## D-aminoacyl-tRNA deacylase 1 (Dtd1), Mus musculus

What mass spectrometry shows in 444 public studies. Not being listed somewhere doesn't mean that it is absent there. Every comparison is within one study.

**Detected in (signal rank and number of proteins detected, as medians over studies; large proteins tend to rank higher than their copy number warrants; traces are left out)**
- forebrain excitatory neurons [no. 380 of 4700 (1 study)]
- primary neurons [no. 660 of 9200 (1 study)]
- dentate gyrus granule cell layer [no. 560 of 3700 (1 study)]
- midbrain [no. 860 of 5100 (1 study)]
- frontal cortex [no. 820 of 4200 (3 studies, 580 to 1000)]
- hypothalamus [no. 840 of 3900 (9 studies, middle half 810 to 1200)]
- hippocampal CA pyramidal cell layer [no. 890 of 3800 (1 study)]
- cortex [no. 860 of 3400 (4 studies, 660 to 2100)]
- thalamus [no. 1100 of 5200 (2 studies, 610 to 1600)]
- cancer-associated fibroblasts [no. 1200 of 5500 (1 study)]
- spinal cord [no. 890 of 3300 (5 studies, 610 to 1400)]
- striatum [no. 1200 of 5100 (9 studies, middle half 870 to 1500)]
- peripheral nerve [no. 900 of 2900 (1 study)]
- cerebellum [no. 1300 of 6000 (9 studies, middle half 850 to 1800)]
- ventral mesencephalon [no. 650 of 1500 (1 study)]
- lens fiber cells [no. 880 of 2300 (1 study)]
- olfactory bulb [no. 1300 of 4800 (2 studies, 910 to 1700)]
- brainstem [no. 1400 of 5000 (2 studies, 1300 to 1400)]
- brain [no. 1400 of 5100 (41 studies, middle half 940 to 1900)]
- nucleus accumbens [no. 810 of 1700 (4 studies, 610 to 1300)]
- corpus callosum [no. 1500 of 5100 (2 studies, 930 to 2000)]
- cerebrospinal fluid [no. 1000 of 2500 (2 studies, 910 to 1200)]
- pancreas [no. 1900 of 7400 (2 studies, 1800 to 2000)]
- hippocampus [no. 1400 of 4200 (43 studies, middle half 980 to 1700)]
- cerebral cortex [no. 1600 of 5000 (13 studies, middle half 1400 to 2100)]
- sciatic nerve [no. 1800 of 6400 (5 studies, 920 to 2700)]
- medial prefrontal cortex [no. 1100 of 2400 (1 study)]
- motor cortex [no. 1000 of 2100 (1 study)]
- gonadal adipose tissue [no. 1800 of 6400 (1 study)]
- retina [no. 1400 of 3800 (12 studies, middle half 1300 to 1600)]
- astrocytes [no. 1800 of 6200 (1 study)]
- Th2 cells [no. 2000 of 7100 (1 study)]
- kidney cortex [no. 1000 of 1800 (1 study)]
- stomach [no. 2100 of 7700 (3 studies, 2100 to 4000)]
- nucleus pulposus [no. 1600 of 4300 (1 study)]
- prefrontal cortex [no. 1800 of 5600 (4 studies, 1500 to 2300)]
- thoracic aorta [no. 2200 of 7900 (1 study)]
- γδT17 cells [no. 2000 of 6100 (1 study)]
- large intestine [no. 2200 of 7300 (1 study)]
- leukemia stem cells [no. 2000 of 6100 (2 studies, 1900 to 2200)]
- dentate gyrus [no. 1600 of 3800 (2 studies, 1200 to 2000)]
- naive CD4+ T cells [no. 1700 of 3800 (3 studies, 1400 to 2000)]
- circle of Willis [no. 1800 of 4000 (1 study)]
- neural retina [no. 2200 of 6200 (2 studies, 1700 to 2700)]
- splenic red pulp macrophages [no. 2200 of 6400 (1 study)]
- cultured hippocampal neurons [no. 1900 of 4400 (1 study)]
- rectus femoris muscle [no. 1500 of 2700 (1 study)]
- CD4+ T cells [no. 2400 of 7100 (7 studies, 1100 to 3600)]
- CD8+ T cells [no. 2300 of 6600 (13 studies, middle half 1700 to 3800)]
- Purkinje cells [no. 1500 of 2600 (1 study)]
- activated CD4+ T cells [no. 2000 of 4600 (2 studies, 1800 to 2100)]
- marginal zone B cells [no. 2000 of 4900 (1 study)]
- splenic marginal zone B cells [no. 2000 of 4900 (1 study)]
- abscess interface (Mus musculus with Staphylococcus aureus) [no. 1400 of 2200 (1 study)]
- cortical cultures [no. 1900 of 4200 (1 study)]
- cortical cultures (Mus musculus with Human alphaherpesvirus 1) [no. 1900 of 4100 (1 study)]
- neuroblastoma tumor [no. 2700 of 8200 (2 studies, 1700 to 3800)]
- subcutaneous white adipose tissue [no. 2400 of 6100 (3 studies, 1600 to 4000)]
- kidney abscess (Mus musculus with Staphylococcus aureus) [no. 1400 of 2100 (1 study)]
- jejunum [no. 2700 of 7600 (2 studies, 1400 to 4000)]
- Hepa 1-6 cells [no. 2700 of 7800 (1 study)]
- hippocampal neurons [no. 2600 of 7300 (2 studies, 1700 to 3600)]
- hematopoietic progenitor cells [no. 2500 of 6600 (1 study)]
- testis [no. 2500 of 6600 (6 studies, 2200 to 3600)]
- left ventricle [no. 2300 of 5000 (2 studies, 1900 to 2600)]
- pancreatic cancer organoids [no. 2300 of 5100 (1 study)]
- forebrain [no. 2200 of 4700 (2 studies, 930 to 3500)]
- pancreatic epithelial cells [no. 2400 of 5400 (1 study)]
- BV-2 cells [no. 2600 of 6200 (3 studies, 2300 to 3000)]
- reticulocytes [no. 1600 of 2500 (1 study)]
- ventral tegmental area [no. 1900 of 3200 (1 study)]
- dorsal root ganglion [no. 3100 of 8800 (2 studies, 3100 to 3200)]
- epididymal white adipose tissue [no. 2300 of 4800 (3 studies, 2000 to 3200)]
- tibialis anterior muscle [no. 1800 of 2800 (1 study)]
- T cells [no. 2600 of 6100 (3 studies, 1700 to 3400)]
- glomerulus [no. 2600 of 6100 (3 studies, 2400 to 3600)]
- aorta [no. 2200 of 4400 (3 studies, 1300 to 2800)]
- heart [no. 2300 of 4700 (16 studies, middle half 1900 to 2900)]
- cardiomyocytes [no. 2600 of 5800 (2 studies, 1800 to 3400)]
- immortalized bone marrow-derived macrophages [no. 2600 of 5700 (2 studies, 2400 to 2800)]
- heart left ventricle [no. 2400 of 4700 (2 studies, 2200 to 2500)]
- tendon [no. 2100 of 3600 (1 study)]
- spermatocytes [no. 2900 of 7000 (1 study)]
- LM3 cells [no. 2700 of 5800 (1 study)]
- lens [no. 2000 of 3100 (2 studies, 1900 to 2000)]
- diaphragm [no. 2800 of 6100 (1 study)]
- preCFU-E bone marrow progenitors [no. 2400 of 4400 (1 study)]
- cortical neurons [no. 2800 of 6000 (5 studies, 1700 to 5400)]
- naive CD8+ T cells [no. 2500 of 4700 (2 studies, 2300 to 2700)]
- skeletal muscle [no. 2200 of 3600 (5 studies, 1000 to 2900)]
- muscle [no. 2100 of 3500 (1 study)]
- kidney glomerulus [no. 3400 of 8800 (1 study)]
- muscle stem cells [no. 2800 of 5900 (2 studies, 2300 to 3400)]
- spinal cord stem cell cultures [no. 2600 of 4900 (1 study)]
- microglia [no. 2900 of 6100 (8 studies, middle half 2500 to 3300)]
- ovary [no. 3100 of 6900 (2 studies, 2600 to 3600)]
- peritoneal macrophages [no. 3100 of 6800 (1 study)]
- B16-F10 cells [no. 3200 of 7400 (1 study)]
- B cells [no. 2900 of 6000 (1 study)]
- glomeruli [no. 3700 of 9700 (1 study)]
- visceral adipose tissue [no. 3000 of 6300 (2 studies, 1900 to 4200)]
- gastrocnemius muscle [no. 2600 of 4700 (2 studies, 2600 to 2700)]
- thymus [no. 3400 of 7800 (3 studies, 2400 to 3700)]
- spleen [no. 3400 of 7800 (8 studies, middle half 3000 to 3900)]
- small intestine [no. 3200 of 6900 (1 study)]
- brown adipose tissue [no. 3000 of 6000 (5 studies, 1800 to 3800)]
- GT1-7 cells [no. 2400 of 3700 (1 study)]
- quadriceps muscle [no. 2700 of 4700 (2 studies, 2600 to 2700)]
- cortico-hippocampal neurons [no. 2400 of 3800 (1 study)]
- kidney [no. 3000 of 5900 (17 studies, middle half 2900 to 3300)]
- fetal liver HSPCs [no. 2400 of 3800 (1 study)]
- cardiac outflow tract [no. 3200 of 6200 (1 study)]
- soleus muscle [no. 2700 of 4500 (4 studies, 1700 to 2900)]
- lung [no. 3300 of 6800 (10 studies, middle half 3000 to 3400)]
- pancreatic islets [no. 3100 of 5900 (5 studies, 1700 to 4000)]
- T-cell blasts [no. 2600 of 4100 (1 study)]
- pluripotent stem cells [no. 3400 of 7000 (1 study)]
- round spermatids [no. 3200 of 6100 (2 studies, 3100 to 3300)]
- inhibitory forebrain neurons [no. 2500 of 3800 (1 study)]
- Th17 cells [no. 3200 of 6000 (1 study)]
- preMegE bone marrow progenitors [no. 2700 of 4200 (1 study)]
- skin fibroblasts [no. 3100 of 5400 (1 study)]
- Ba/F3 cells [no. 2900 of 4900 (3 studies, 1900 to 2900)]
- subcutaneous adipose tissue [no. 3300 of 6200 (2 studies, 2200 to 4300)]
- bone marrow inflammatory monocytes [no. 3400 of 6700 (1 study)]
- Pfa1 cells [no. 2700 of 4100 (1 study)]
- liver [no. 3100 of 5400 (47 studies, middle half 2600 to 3500)]
- lymph node T cells [no. 3500 of 7000 (1 study)]
- right atrium [no. 3200 of 5500 (1 study)]
- brain endothelial cells [no. 2800 of 4300 (3 studies, 1900 to 3700)]
- lineage-negative bone marrow cells [no. 2700 of 4000 (1 study)]
- gastruloids [no. 3100 of 5000 (1 study)]
- adipose tissue [no. 3500 of 6500 (1 study)]
- intestine [no. 3500 of 6200 (2 studies, 2300 to 4600)]
- J774A.1 cells [no. 3400 of 5900 (1 study)]
- podocytes [no. 3300 of 5500 (2 studies, 2400 to 4300)]
- Hoxb8 progenitor cells [no. 3100 of 4800 (1 study)]
- cecum [no. 2900 of 4200 (1 study)]
- retinal progenitor cells [no. 3100 of 4700 (1 study)]
- embryonic stem cells [no. 3200 of 5000 (13 studies, middle half 2400 to 3600)]
- right ventricle [no. 3200 of 4900 (2 studies, 3000 to 3400)]
- immortalized macrophages [no. 3200 of 4900 (1 study)]
- RAW264.7 cells [no. 3500 of 5700 (2 studies, 3300 to 3600)]
- left atrium [no. 3400 of 5300 (2 studies, 3200 to 3500)]
- Neuro-2a cells [no. 4000 of 7200 (2 studies, 3600 to 4400)]
- blood progenitor cells [no. 4300 of 8300 (1 study)]
- IMG microglial cells [no. 4200 of 7700 (2 studies, 3600 to 4700)]
- bone marrow [no. 4200 of 7600 (2 studies, 2500 to 5800)]
- pancreatic cancer cells [no. 4000 of 7100 (1 study)]
- spermatogonia [no. 4100 of 7300 (1 study)]
- cytotoxic T cells [no. 4000 of 6700 (4 studies, 3500 to 4100)]
- colon [no. 4700 of 8800 (3 studies, 3900 to 4900)]
- kidney tubules [no. 4000 of 6600 (1 study)]
- C2C12 cells [no. 4200 of 7200 (1 study)]
- fibroblasts [no. 4500 of 7900 (1 study)]
- AML cells [no. 3800 of 5600 (1 study)]
- NIH-3T3 cells [no. 4200 of 6800 (2 studies, 4100 to 4300)]
- embryonic fibroblasts [no. 4200 of 6700 (10 studies, middle half 3900 to 4600)]
- bone marrow-derived macrophages [no. 4300 of 7000 (2 studies, 3900 to 4800)]
- cultured microglia [no. 4300 of 7000 (1 study)]
- lung tumor [no. 3800 of 5500 (1 study)]
- spleen B cells [no. 4000 of 5900 (2 studies, 3700 to 4400)]
- hepatoma cells [no. 4900 of 8600 (1 study)]
- ML-1 cells [no. 4400 of 7100 (1 study)]
- activated B cells [no. 4600 of 7800 (2 studies, 3600 to 5700)]
- intestinal epithelial cells [no. 4600 of 7300 (1 study)]
- cortical astrocytes [no. 4300 of 6500 (1 study)]
- spinal cord macrophages [no. 4900 of 8400 (1 study)]
- N9 microglia [no. 4300 of 6300 (1 study)]
- hepatocytes [no. 4400 of 6600 (3 studies, 1400 to 4900)]
- hippocampal graft (Homo sapiens with Mus musculus) [no. 4900 of 7600 (1 study)]
- lung fibroblasts [no. 4900 of 7100 (1 study)]

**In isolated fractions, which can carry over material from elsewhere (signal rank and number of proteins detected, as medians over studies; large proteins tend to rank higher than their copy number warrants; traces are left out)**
- hippocampus, cytosol [no. 800 of 7800 (1 study)]
- cerebral cortex, cytosol [no. 820 of 8200 (1 study)]
- blood plasma, extracellular vesicles [no. 360 of 1500 (1 study)]
- cerebral cortex, synaptosomes [no. 1300 of 8100 (1 study)]
- brain microvessels, microvascular fragments [no. 1600 of 9100 (1 study)]
- hippocampus, synaptosomes [no. 1500 of 8100 (1 study)]
- striatum, synaptosomes [no. 2100 of 7800 (1 study)]
- bone marrow, cytoplasm [no. 2200 of 8000 (1 study)]

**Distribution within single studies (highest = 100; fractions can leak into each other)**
- brain 100, liver 57, kidney 36
- BV-2 cells 100, microglia 74, cultured microglia 36
- brain 100, kidney 28, liver 26
- brain 100, kidney 50, heart 43, liver 41, down to bone marrow 17
- dorsal spinal cord 100, sciatic nerve 34, dorsal root ganglion 31, paw skin 10
- fractions of neural stem cells: cytosol 100, whole 48, nucleus 46
- fractions of 4T1 cells: motile vesicles 100, 2800 g pellet 57, blebbisomes 55, large extracellular vesicles 46, down to small extracellular vesicles 18

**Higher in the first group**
- mouse embryonic fibroblasts and early iPSC colonies during reprogramming with Yamanaka factors; day 3 vs day 0 of reprogramming, wild-type: 2.8-fold (n=3)
- mouse embryonic fibroblasts and early iPSC colonies during reprogramming with Yamanaka factors; day 3 vs day 0 of reprogramming, CYLD-deficient: 1.9-fold (n=3)
- mouse embryonic stem cells (E14TG2a) differentiated towards epiblast-like cells; 48 h of epiblast-like cell induction vs untreated: 1.8-fold (n=4)
- mouse embryonic stem cells (E14TG2a) differentiated towards epiblast-like cells; 72 h of epiblast-like cell induction vs untreated: 3.3-fold (n=4)
- female 1.8 XX mouse embryonic stem cells; XO vs XX wild type: 2.4-fold (n=6)
- ultrapure mitochondria isolated from hearts of 17-week-old mice; Ssbp1 knockout vs control: 1.4-fold (n=5)
- kidney of C57BL/6J mice; 4 weeks vs 1 week of age: 1.7-fold (n=10)
- liver of male C57BL/6 mice; NPLC0393 vs no NPLC0393, both with CCl4: 1.4-fold (n=3)
- allograft tumors of mouse melanoma cells grown in C57BL/6 mice; Ndufs4 knockout vs non-targeting control: 1.6-fold (n=4)
- sciatic nerve of C57BL/6J mice; 14-week-old vs 4-week-old females: 1.5-fold (n=3)

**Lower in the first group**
- primary CD4+ T cells from mice transduced with a Foxk1 vector vs primary CD4+ T cells from mice transduced with an empty vector; FOXK1 overexpression vs empty vector, both activated with CD3/CD28 for 48 h: 1.5-fold (n=4)
- mouse embryonic fibroblasts and early iPSC colonies during reprogramming with Yamanaka factors; CYLD-deficient vs wild-type, day 3 of reprogramming: 1.9-fold (n=3)
- mouse embryonic fibroblasts and early iPSC colonies during reprogramming with Yamanaka factors; CYLD-deficient vs wild-type, day 4 of reprogramming: 1.9-fold (n=3)
- immortalized mouse embryonic fibroblasts; Clpp knockout vs control, both with non-targeting siRNA: quantified only in control (n=3)
- gastrocnemius muscle of adult male mice; COX10 knockout vs wild type: 1.8-fold (n=3)
- mouse embryonic stem cell-derived gastruloids; 120 h vs 0 h: 1.7-fold (n=3)
- hearts of mice; AAV wild-type Rbm20 vs PBS, in wild-type mice: 1.6-fold (n=4)
- immortalized bone-marrow-derived macrophages from mice; Pam3CSK4 priming then transfected Kdo2-lipid A vs untreated: 1.8-fold (n=3)
- intestinal epithelial cells isolated from the colon of mice; wild-type Citrobacter rodentium infection vs uninfected: 1.6-fold (n=2)
- liver of mice fed a choline-deficient, L-amino acid-defined, high-fat diet; CGI-58 ASO vs control ASO, both on CDAHFD: 1.6-fold (n=6)
- liver of male C57BL/6 mice; CCl4 vs olive oil control: 1.4-fold (n=3)
- liver of mice; HPRT1 DsiRNA lipid nanoparticles vs no lipid nanoparticles, LDLR knockout: 1.5-fold (n=3)
- mouse MH22a hepatoma cells; tirapazamine-resistant subline (kept in 5 µM tirapazamine) vs parental line: 2-fold (n=3)
- primary hepatocytes isolated from liver of adult male C57BL/6NTac mice and 2D-cultured vs liver of adult male C57BL/6NTac mice; 24 h 2D culture of primary hepatocytes vs whole liver: 5.7-fold (n=8)
- striatum of mice; R6/2 vs non-carrier, both with astrocyte-targeted ZFP: quantified only in Astrocyte ZFP wild-type striatum (n=3)
- triceps muscle of mice; exercise training vs sedentary: 1.8-fold (n=5)
- visceral white adipose tissue of adult male C57BL/6 mice; high-fat diet vs control diet: 1.7-fold (n=6)

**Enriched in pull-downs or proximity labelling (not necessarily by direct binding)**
- sciatic nerve axoplasm of mice, pulled down with biotinylated RNA; B2 SINE 5' fragment RNA pull-down vs biotin-only pull-down: 4.4-fold (n=3)
- sciatic nerve axoplasm of mice, pulled down with biotinylated RNA; B2 SINE 3' fragment RNA pull-down vs biotin-only pull-down: 2.8-fold (n=3)

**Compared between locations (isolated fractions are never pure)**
- extracellular vesicles from mouse 4T1 breast cancer cells; MoVes vs small EVs: 6.1-fold higher (n=3)
- extracellular vesicles from mouse 4T1 breast cancer cells; MoVes vs large EVs: 1.9-fold higher (n=3)
- Mus musculus; brain capillary fraction vs whole brain lysate: 6.1-fold lower (n=4)
- Mus musculus; isolated brain endothelial cells vs full brain tissue: 5.3-fold lower (n=4)
- Mus musculus; dentate gyrus granule cells vs CA pyramidal cells: 1.7-fold higher (n=2)
- Mus musculus; dorsal spinal cord vs dorsal root ganglia: 3.3-fold higher (n=6)
- Mus musculus; kidney vs brain: 2.8-fold lower (n=2)
- Mus musculus; kidney vs brain: 3.7-fold lower (n=2)
- Mus musculus; liver vs brain: 1.7-fold lower (n=2)
- Mus musculus; liver vs brain: 3.8-fold lower (n=2)
- mouse neural stem cells; nucleus vs cytosol: 2.2-fold lower (n=4)
- Mus musculus; pDC vs cDC1: 2-fold lower (n=4)
- Mus musculus; outer nuclear layer vs photoreceptor segments, in control mice: 2-fold higher (n=6)
- Mus musculus T-cell blasts; TIS vs parental cell lysate: 4.2-fold higher (n=3)

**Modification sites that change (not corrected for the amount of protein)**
- S196 phosphorylation (Q9DD18): mouse Ba/F3 pro-B cells expressing JAK2; ruxolitinib and EPO vs EPO alone, wild-type JAK2: 6.6-fold higher (n=4)
- S197 phosphorylation (Q9DD18): mouse embryonic stem cells (E14TG2a) differentiated towards epiblast-like cells; 72 h of epiblast-like cell induction vs untreated: 6.2-fold higher (n=4)
- S197 phosphorylation (UID22657): mouse IB10 embryonic stem cells; 1 Gy X-rays vs unirradiated, 5 min after irradiation: 1.6-fold higher (n=6)
- S197 phosphorylation (Q9DD18): mouse NMuMG mammary epithelial cells stably expressing the indicated construct; Fgfr2 lacking exon 18 overexpression vs GFP: 2-fold lower (n=4)
- S197 phosphorylation (Q9DD18): mouse NMuMG mammary epithelial cells stably expressing the indicated construct; Fgfr2 lacking exon 18 vs full-length Fgfr2: 1.7-fold lower (n=4)
- S197 phosphorylation (Q9DD18): mouse NMuMG mammary epithelial cells stably expressing the indicated construct; Fgfr2 lacking exon 18 fused to Bicc1 vs full-length Fgfr2 fused to Bicc1: 1.8-fold lower (n=3)
- S204 phosphorylation (Q9DD18): mouse Ba/F3 pro-B cells expressing JAK2; JAK2 V617F vs wild-type JAK2, both untreated: quantified only in WT untreated (n=4)
- S205 phosphorylation (Q9DD18): mouse embryonic stem cells (E14TG2a) differentiated towards epiblast-like cells; 72 h of epiblast-like cell induction vs untreated: 9.1-fold higher (n=4)
- S205 phosphorylation (Q9DD18): mouse NMuMG mammary epithelial cells stably expressing the indicated construct; Fgfr2 lacking exon 18 overexpression vs GFP: 1.9-fold lower (n=4)